Homo sapiens NXPH4, Neurexophilin-4 [O95158]

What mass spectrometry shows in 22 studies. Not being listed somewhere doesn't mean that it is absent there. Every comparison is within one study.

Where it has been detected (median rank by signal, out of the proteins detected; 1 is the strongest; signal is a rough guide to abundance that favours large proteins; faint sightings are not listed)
• cerebrospinal fluid — rank 370 of 990 (8 studies, middle half 280 to 500)
• Merkel cell carcinoma xenograft tumor (Homo sapiens with Mus musculus) — rank 4700 of 11000 (1 study)
• cancer cell lines — rank 4300 of 7300 (1 study)
• HEK293 cells — rank 4400 of 7800 (2 studies, 3500 to 5400)
• Ishikawa cells — rank 4300 of 6800 (1 study)

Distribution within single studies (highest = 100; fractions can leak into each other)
• HCC1187 cells 100, HCC70 cells 94, SK-BR-3 cells 86, HCC1569 cells 82, down to HCC1954 cells 40

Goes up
• human iPSC-derived cells carrying doxycycline-inducible NGN2, cultured feeder-free; day 7 of neuronal induction vs undifferentiated iPSCs: quantified only in Day 7 neurons (n=3)
• human iPSC-derived cells carrying doxycycline-inducible NGN2, cultured feeder-free; day 14 of neuronal induction vs undifferentiated iPSCs: quantified only in Day 14 neurons (n=3)
• human OCI-Ly18 diffuse large B cell lymphoma cells; EZH2 inhibitor vs DMSO: 2.9x (n=4)
• human OCI-Ly18 diffuse large B cell lymphoma cells; DOT1L inhibitor plus EZH2 inhibitor vs DMSO: 2.2x (n=4)
• in vitro differentiated human SGBS adipocytes; rosiglitazone vs DMSO (4 days): 3.3x (n=4)
• in vitro differentiated human SGBS adipocytes; 10 µM AKR1C1 inhibitor vs DMSO (4 days): 2.3x (n=4)
• in vitro differentiated human SGBS adipocytes; 10 µM TBBPA vs DMSO (4 days): 2.3x (n=4)
• in vitro differentiated human SGBS adipocytes; 10 µM TBBPS vs DMSO (4 days): 3.8x (n=4); this study has 6 more such comparisons
• human UM-Chor1 chordoma cells expressing Cas9; TBXT-inhibiting DARPin D4 vs control DARPin E3_5, both with non-targeting sgRNA: 1.7x (n=3)

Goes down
• human HCT116 cells with auxin-inducible degron-tagged UPF1; auxin-induced UPF1 depletion (12 h) vs DMSO: 1.6x (n=3)
• human HCT116 cells with auxin-inducible degron-tagged UPF1; auxin-induced UPF1 depletion (18 h) vs DMSO: 1.6x (n=5)
• human HCT116 cells with auxin-inducible degron-tagged UPF1; auxin-induced UPF1 depletion (24 h) vs DMSO: 2.2x (n=4)
• human NCI-H660 cells; compound T (48 h) vs DMSO: 1.9x (n=3)

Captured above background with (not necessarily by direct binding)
• anti-FLAG pull-downs from human cells expressing FLAG-tagged constructs; RP11-433J24.5 microprotein pull-down vs FLAG control: quantified only in RP11-433J24.5 bait (n=3)
• anti-FLAG pull-downs from human Flp-In T-REx HEK293 cells inducibly expressing V5-FLAG-tagged GCase or empty vector; L444P GCase pull-down vs empty vector control: quantified only in L444P GCase (n=2)